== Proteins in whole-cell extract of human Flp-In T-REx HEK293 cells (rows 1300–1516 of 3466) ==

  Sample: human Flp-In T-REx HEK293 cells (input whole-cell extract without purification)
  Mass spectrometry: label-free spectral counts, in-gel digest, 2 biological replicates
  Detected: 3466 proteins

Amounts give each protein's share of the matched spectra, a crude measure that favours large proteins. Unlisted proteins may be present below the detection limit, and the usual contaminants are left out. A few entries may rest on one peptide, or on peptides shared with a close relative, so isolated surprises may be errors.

1300. HDGF	0.014%
1301. PDLIM5	0.014%
1302. RHEB	0.014%
1303. CCDC6	0.014%
1304. ACADSB	0.014%
1305. AAAS	0.014%
1306. PPME1	0.014%
1307. STAT3	0.014%
1308. UGDH	0.014%
1309. MOV10	0.014%
1310. RBM4B	0.014%
1311. ATP6V0A1	0.014%
1312. DCTN4	0.014%
1313. GRHPR	0.014%
1314. GSTM3	0.014%
1315. PBRM1	0.014%
1316. RAB13	0.014%
1317. ELP3	0.014%
1318. CWC22	0.014%
1319. G3BP2	0.014%
1320. PACSIN2	0.014%
1321. ARL1	0.014%
1322. BRD3	0.014%
1323. OGFR	0.014%
1324. TST	0.014%
1325. CDK5	0.014%
1326. NUP107	0.014%
1327. AKR1A1	0.014%
1328. NLN	0.014%
1329. WDR36	0.014%
1330. TPP2	0.014%
1331. KRT19	0.014%
1332. SLC12A2	0.014%
1333. DNM1	0.014%
1334. POLA2	0.014%
1335. COX4I1	0.014%
1336. STK26	0.014%
1337. CYB5R3	0.014%
1338. NAA10	0.014%
1339. SGPL1	0.013%
1340. DCAF1	0.013%
1341. MAP4K4	0.013%
1342. NIPBL	0.013%
1343. EHD4	0.013%
1344. TNIK	0.013%
1345. KPNA5	0.013%
1346. CHD8	0.013%
1347. UAP1	0.013%
1348. RANBP6	0.013%
1349. MCTS1	0.013%
1350. COPS5	0.013%
1351. P3H1	0.013%
1352. MYDGF	0.013%
1353. KLC2	0.013%
1354. ACAA2	0.013%
1355. TBC1D15	0.013%
1356. LRRFIP1	0.013%
1357. CEP170	0.013%
1358. ECI2	0.013%
1359. IST1	0.013%
1360. MPI	0.013%
1361. NUP98	0.013%
1362. ISYNA1	0.013%
1363. CLPX	0.013%
1364. POP1	0.013%
1365. WBP11	0.013%
1366. ANP32E	0.013%
1367. LLGL1	0.013%
1368. PICALM	0.013%
1369. PREB	0.013%
1370. CAT	0.013%
1371. OXSR1	0.013%
1372. PDHA2	0.013%
1373. TIA1	0.013%
1374. ADD3	0.013%
1375. ASPH	0.013%
1376. TMEM33	0.013%
1377. EXOC2	0.013%
1378. RABL6	0.013%
1379. YTHDF3	0.013%
1380. CTBP1	0.013%
1381. NCAPG2	0.013%
1382. SNRNP40	0.013%
1383. PSMB7	0.013%
1384. PPID	0.012%
1385. PSMA8	0.012%
1386. DYNLL2	0.012%
1387. MRE11	0.012%
1388. GAA	0.012%
1389. ARL8A	0.012%
1390. TM9SF3	0.012%
1391. ECI1	0.012%
1392. GATAD2B	0.012%
1393. USP15	0.012%
1394. PPP4C	0.012%
1395. ILKAP	0.012%
1396. PREPL	0.012%
1397. CAPZA2	0.012%
1398. TPX2	0.012%
1399. NAA16	0.012%
1400. SNX5	0.012%
1401. SBDS	0.012%
1402. NAE1	0.012%
1403. AASDHPPT	0.012%
1404. XRN1	0.012%
1405. NELFA	0.012%
1406. CDS2	0.012%
1407. FANCD2	0.012%
1408. STRN3	0.012%
1409. MYG1	0.012%
1410. TMED7	0.012%
1411. SCYL2	0.012%
1412. ABCB7	0.012%
1413. CFL2	0.012%
1414. CTNNBL1	0.012%
1415. FKBP3	0.012%
1416. IWS1	0.012%
1417. PDCD4	0.012%
1418. SETSIP	0.012%
1419. TARS3	0.012%
1420. CLPTM1	0.012%
1421. IVD	0.012%
1422. MAP2K1	0.012%
1423. DNAJC8	0.012%
1424. NPLOC4	0.012%
1425. PGAM5	0.012%
1426. DBR1	0.012%
1427. CBR3	0.012%
1428. CELF1	0.012%
1429. PPA2	0.012%
1430. AIMP2	0.012%
1431. PSMB4	0.012%
1432. ARMT1	0.012%
1433. NDUFA10	0.012%
1434. BCCIP	0.012%
1435. ALDH1A3	0.012%
1436. PTPA	0.012%
1437. GORASP2	0.012%
1438. SLC7A5	0.012%
1439. GATAD2A	0.012%
1440. IGF2BP2	0.012%
1441. PPIL4	0.012%
1442. WDR33	0.012%
1443. NMT2	0.012%
1444. HK3	0.012%
1445. WDR11	0.012%
1446. PPP1R7	0.012%
1447. DHX8	0.011%
1448. TRA2A	0.011%
1449. SRPK2	0.011%
1450. DYNLL1	0.011%
1451. OCRL	0.011%
1452. RANBP3	0.011%
1453. PAK3	0.011%
1454. SCAF8	0.011%
1455. LDHAL6B	0.011%
1456. MINK1	0.011%
1457. XRCC1	0.011%
1458. RAB3C	0.011%
1459. RAC3	0.011%
1460. H3-5	0.011%
1461. PABPN1	0.011%
1462. CD2AP	0.011%
1463. DDT	0.011%
1464. APP	0.011%
1465. TBC1D9B	0.011%
1466. PRKACA	0.011%
1467. NSFL1C	0.011%
1468. EXOC4	0.011%
1469. H2BC20P	0.011%
1470. H2BC19P	0.011%
1471. STAG1	0.011%
1472. POLDIP3	0.011%
1473. RPRD1A	0.011%
1474. RTRAF	0.011%
1475. USP48	0.011%
1476. PAPSS1	0.011%
1477. ATP2B2	0.011%
1478. ATP6V1B1	0.011%
1479. TP53	0.011%
1480. PRPF31	0.011%
1481. MRPS34	0.011%
1482. PGRMC1	0.011%
1483. HKDC1	0.011%
1484. NT5DC1	0.011%
1485. MON2	0.011%
1486. ADRM1	0.011%
1487. PC	0.011%
1488. TOMM22	0.011%
1489. KIF2C	0.011%
1490. SRSF4	0.011%
1491. SEPTIN8	0.011%
1492. TXNRD2	0.011%
1493. PSME2	0.011%
1494. SLC27A4	0.011%
1495. EXOSC9	0.011%
1496. HSDL1	0.011%
1497. SAAL1	0.011%
1498. CTPS2	0.011%
1499. RPS2	0.011%
1500. PPP3CA	0.011%
1501. CAMK2G	0.011%
1502. PSMB2	0.011%
1503. IDH3B	0.011%
1504. VPS29	0.011%
1505. GTF3C3	0.011%
1506. FAM120A	0.011%
1507. PTPN23	0.011%
1508. TMX1	0.011%
1509. NUP37	0.01%
1510. GNE	0.01%
1511. TWF2	0.01%
1512. MPC2	0.01%
1513. UTRN	0.01%
1514. CMAS	0.01%
1515. PCMT1	0.01%
1516. SRSF10	0.01%